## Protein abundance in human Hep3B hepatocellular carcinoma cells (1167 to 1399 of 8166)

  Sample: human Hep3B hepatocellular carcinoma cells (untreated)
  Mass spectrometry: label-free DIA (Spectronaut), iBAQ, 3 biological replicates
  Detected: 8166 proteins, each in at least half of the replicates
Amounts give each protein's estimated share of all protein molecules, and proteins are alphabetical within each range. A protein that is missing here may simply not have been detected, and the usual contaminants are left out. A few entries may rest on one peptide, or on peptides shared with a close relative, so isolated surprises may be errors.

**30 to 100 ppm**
Gene	Description
A1CF	APOBEC1 complementation factor
ABCD3	ATP-binding cassette sub-family D member 3
ACOT1	Acyl-coenzyme A thioesterase 1
ACOT7	Cytosolic acyl coenzyme A thioester hydrolase
ACTR1A	Alpha-centractin
ACTR1B	Beta-centractin
ADD1	Alpha-adducin
AGPS	Alkyldihydroxyacetonephosphate synthase, peroxisomal
AKR7A2	Aflatoxin B1 aldehyde reductase member 2
ALDH16A1	Aldehyde dehydrogenase family 16 member A1
ALDH9A1	4-trimethylaminobutyraldehyde dehydrogenase
AP2B1	AP-2 complex subunit beta
AP2S1	AP-2 complex subunit sigma
ARF5	ADP-ribosylation factor 5
ARF6	ADP-ribosylation factor 6
ARHGEF1	Rho guanine nucleotide exchange factor 1
ARL1	ADP-ribosylation factor-like protein 1
ARPC5L	Actin-related protein 2/3 complex subunit 5-like protein
ARPP19	cAMP-regulated phosphoprotein 19
ASPH	Aspartyl/asparaginyl beta-hydroxylase
ATP5MK	ATP synthase F(0) complex subunit k, mitochondrial
BACC1	BPTF-associated chromatin complex component 1
BAIAP2L1	BAR/IMD domain-containing adapter protein 2-like 1
BCAM	Basal cell adhesion molecule
BLMH	Bleomycin hydrolase
BTF3L4	Transcription factor BTF3 homolog 4
CAPG	Macrophage-capping protein
CARS1	Cysteine--tRNA ligase, cytoplasmic
CCS	Copper chaperone for superoxide dismutase
CD2AP	CD2-associated protein
CD2BP2	CD2 antigen cytoplasmic tail-binding protein 2
CDC34	Ubiquitin-conjugating enzyme E2 R1
CDK2	Cyclin-dependent kinase 2
CENPP	Centromere protein P
CHLSN	Protein cholesin
CHMP3	Charged multivesicular body protein 3
CHTF18	Chromosome transmission fidelity protein 18 homolog
CIRBP	Cold-inducible RNA-binding protein
CLINT1	Clathrin interactor 1
COA3	Cytochrome c oxidase assembly factor 3 homolog, mitochondrial
COASY	Bifunctional coenzyme A synthase
COLGALT1	Procollagen galactosyltransferase 1
COX5A	Cytochrome c oxidase subunit 5A, mitochondrial
CPSF7	Cleavage and polyadenylation specificity factor subunit 7
CSDE1	Cold shock domain-containing protein E1
CSRP1	Cysteine and glycine-rich protein 1
CSRP2	Cysteine and glycine-rich protein 2
CWC15	Spliceosome-associated protein CWC15 homolog
CYB5R1	NADH-cytochrome b5 reductase 1
DCDC2	Doublecortin domain-containing protein 2
DCTN3	Dynactin subunit 3
DDX19A	ATP-dependent RNA helicase DDX19A
DDX23	Probable ATP-dependent RNA helicase DDX23
DDX39A	ATP-dependent RNA helicase DDX39A
DENR	Density-regulated protein
DNAJC3	DnaJ homolog subfamily C member 3
DNM1L	Dynamin-1-like protein
DPM1	Dolichol-phosphate mannosyltransferase subunit 1
DPYSL2	Dihydropyrimidinase-related protein 2
DR1	Protein Dr1
DRAP1	Dr1-associated corepressor
DYNC1I2	Cytoplasmic dynein 1 intermediate chain 2
DYNC1LI1	Cytoplasmic dynein 1 light intermediate chain 1
EBNA1BP2	Probable rRNA-processing protein EBP2
EFHD2	EF-hand domain-containing protein D2
EHD1	EH domain-containing protein 1
EIF3M	Eukaryotic translation initiation factor 3 subunit M
EIF5B	Eukaryotic translation initiation factor 5B
EMC7	Endoplasmic reticulum membrane protein complex subunit 7
EPCAM	Epithelial cell adhesion molecule
FADD	FAS-associated death domain protein
FKBP8	Peptidyl-prolyl cis-trans isomerase FKBP8
GCN1	Stalled ribosome sensor GCN1
GFPT1	Glutamine--fructose-6-phosphate aminotransferase [isomerizing] 1
GLS	Glutaminase kidney isoform, mitochondrial
GNG12	Guanine nucleotide-binding protein G(I)/G(S)/G(O) subunit gamma-12
GPS1	COP9 signalosome complex subunit 1
GSTK1	Glutathione S-transferase kappa 1
GTF2F2	General transcription factor IIF subunit 2
HINT2	Adenosine 5'-monophosphoramidase HINT2
HIP1R	Huntingtin-interacting protein 1-related protein
HM13	Signal peptide peptidase
HMGN1	Non-histone chromosomal protein HMG-14
HNRNPH2	Heterogeneous nuclear ribonucleoprotein H2
HPRT1	Hypoxanthine-guanine phosphoribosyltransferase
HSDL2	Hydroxysteroid dehydrogenase-like protein 2
HSPBP1	Hsp70-binding protein 1
IMPA1	Inositol monophosphatase 1
IPO4	Importin-4
IRGQ	Immunity-related GTPase family Q protein
ISOC1	Isochorismatase domain-containing protein 1
ISOC2	Isochorismatase domain-containing protein 2
IST1	IST1 homolog
ISYNA1	Inositol-3-phosphate synthase 1
JPT1	Jupiter microtubule associated homolog 1
KGD4	Alpha-ketoglutarate dehydrogenase component 4
KPNA4	Importin subunit alpha-3
LARS1	Leucine--tRNA ligase, cytoplasmic
LDHB	L-lactate dehydrogenase B chain
LGALS3	Galectin-3
LIMA1	LIM domain and actin-binding protein 1
LMCD1	LIM and cysteine-rich domains protein 1
LSM1	U6 snRNA-associated Sm-like protein LSm1
LSS	Lanosterol synthase
LTA4H	Leukotriene A-4 hydrolase
LUC7L	Putative RNA-binding protein Luc7-like 1
LYPLA1	Acyl-protein thioesterase 1
MANF	Mesencephalic astrocyte-derived neurotrophic factor
MAOB	Amine oxidase [flavin-containing] B
MARCKSL1	MARCKS-related protein
MCTS1	Malignant T-cell-amplified sequence 1
MGST1	Microsomal glutathione S-transferase 1
MLEC	Malectin
MRPL13	Large ribosomal subunit protein uL13m
MRPL17	Large ribosomal subunit protein bL17m
MRPL23	Large ribosomal subunit protein uL23m
MRPL41	Large ribosomal subunit protein mL41
MRPL54	Large ribosomal subunit protein mL54
MRPS23	Small ribosomal subunit protein mS23
MRPS28	Small ribosomal subunit protein bS1m
MRTO4	mRNA turnover protein 4 homolog
MT-CO2	Cytochrome c oxidase subunit 2
MTA2	Metastasis-associated protein MTA2
MTHFSD	Methenyltetrahydrofolate synthase domain-containing protein
MYCBP	c-Myc-binding protein
NAA10	N-alpha-acetyltransferase 10
NAA15	N-alpha-acetyltransferase 15, NatA auxiliary subunit
NAMPT	Nicotinamide phosphoribosyltransferase
NANS	N-acetylneuraminate-9-phosphate synthase
NDUFB11	NADH dehydrogenase [ubiquinone] 1 beta subcomplex subunit 11, mitochondrial
NFYA	Nuclear transcription factor Y subunit alpha
NHP2	H/ACA ribonucleoprotein complex subunit 2
NOL7	U3 small nucleolar RNA-associated protein NOL7
NOSIP	Nitric oxide synthase-interacting protein
NPM3	Nucleoplasmin-3
NSDHL	Sterol-4-alpha-carboxylate 3-dehydrogenase, decarboxylating
NSF	Vesicle-fusing ATPase
NTMT1	N-terminal Xaa-Pro-Lys N-methyltransferase 1
NUP153	Nuclear pore complex protein Nup153
NUP43	Nucleoporin Nup43
NUP50	Nuclear pore complex protein Nup50
NUP93	Nuclear pore complex protein Nup93
PAIP1	Polyadenylate-binding protein-interacting protein 1
PALS2	Protein PALS2
PAWR	PRKC apoptosis WT1 regulator protein
PCYT2	Ethanolamine-phosphate cytidylyltransferase
PFDN5	Prefoldin subunit 5
PGM2	Phosphopentomutase
PGP	Glycerol-3-phosphate phosphatase
PGRMC1	Membrane-associated progesterone receptor component 1
PIN4	Peptidyl-prolyl cis-trans isomerase NIMA-interacting 4
PLIN2	Perilipin-2
PMPCB	Mitochondrial-processing peptidase subunit beta
POLDIP2	Polymerase delta-interacting protein 2
POLR2K	DNA-directed RNA polymerases I, II, and III subunit RPABC4
PON2	Serum paraoxonase/arylesterase 2
PPHLN1	Periphilin-1
PPP1CB	Serine/threonine-protein phosphatase PP1-beta catalytic subunit
PPP6C	Serine/threonine-protein phosphatase 6 catalytic subunit
PRKACA	cAMP-dependent protein kinase catalytic subunit alpha
PRPF3	U4/U6 small nuclear ribonucleoprotein Prp3
PRPS2	Ribose-phosphate pyrophosphokinase 2
PRXL2A	Peroxiredoxin-like 2A
PSIP1	PC4 and SFRS1-interacting protein
PSMF1	Proteasome inhibitor PI31 subunit
PTPN11	Tyrosine-protein phosphatase non-receptor type 11
PYGB	Glycogen phosphorylase, brain form
QNG1	Queuosine 5'-phosphate N-glycosylase/hydrolase
RAB21	Ras-related protein Rab-21
RAB32	Ras-related protein Rab-32
RAE1	mRNA export factor RAE1
RALA	Ras-related protein Ral-A
RANBP3	Ran-binding protein 3
RBM12	RNA-binding protein 12
RBM4	RNA-binding protein 4
RER1	Protein RER1
RFC2	Replication factor C subunit 2
RFC5	Replication factor C subunit 5
RHOG	Rho-related GTP-binding protein RhoG
RIC8A	Chaperone Ric-8A
RNPEP	Aminopeptidase B
RPA3	Replication protein A 14 kDa subunit
S100A13	Protein S100-A13
SARS2	Serine--tRNA ligase, mitochondrial
SCO1	Protein SCO1 homolog, mitochondrial
SEC24C	Protein transport protein Sec24C
SELENBP1	Methanethiol oxidase
SF3B4	Splicing factor 3B subunit 4
SLC1A5	Neutral amino acid transporter B(0)
SLC25A6	ADP/ATP translocase 3
SMAD1	Mothers against decapentaplegic homolog 1
SMC2	Structural maintenance of chromosomes protein 2
SMS	Spermine synthase
SNAP23	Synaptosomal-associated protein 23
SNW1	SNW domain-containing protein 1
SNX2	Sorting nexin-2
SNX5	Sorting nexin-5
SPATS2L	SPATS2-like protein
SPCS2	Signal peptidase complex subunit 2
SPCS3	Signal peptidase complex subunit 3
SQOR	Sulfide:quinone oxidoreductase, mitochondrial
SQSTM1	Sequestosome-1
SRP68	Signal recognition particle subunit SRP68
SRP72	Signal recognition particle subunit SRP72
SRRM2	Serine/arginine repetitive matrix protein 2
SUCLG1	Succinate--CoA ligase [ADP/GDP-forming] subunit alpha, mitochondrial
TCERG1	Transcription elongation regulator 1
TGM2	Protein-glutamine gamma-glutamyltransferase 2
TIMM50	Mitochondrial import inner membrane translocase subunit TIM50
TIMM9	Mitochondrial import inner membrane translocase subunit Tim9
TM9SF2	Transmembrane 9 superfamily member 2
TM9SF4	Transmembrane 9 superfamily member 4
TMED9	Transmembrane emp24 domain-containing protein 9
TMEM43	Transmembrane protein 43
TMEM97	Sigma intracellular receptor 2
TNPO1	Transportin-1
TOMM34	Mitochondrial import receptor subunit TOM34
TPP1	Tripeptidyl-peptidase 1
TPP2	Tripeptidyl-peptidase 2
TRAPPC3	Trafficking protein particle complex subunit 3
TTC9C	Tetratricopeptide repeat protein 9C
UBA6	Ubiquitin-like modifier-activating enzyme 6
UBL4A	Ubiquitin-like protein 4A
UBL5	Ubiquitin-like protein 5
UCHL3	Ubiquitin carboxyl-terminal hydrolase isozyme L3
UCHL5	Ubiquitin carboxyl-terminal hydrolase isozyme L5
VAMP8	Vesicle-associated membrane protein 8
VPS29	Vacuolar protein sorting-associated protein 29
WBP11	WW domain-binding protein 11
WDR18	WD repeat-containing protein 18
XPO1	Exportin-1
XRN2	5'-3' exoribonuclease 2
ZNF207	BUB3-interacting and GLEBS motif-containing protein ZNF207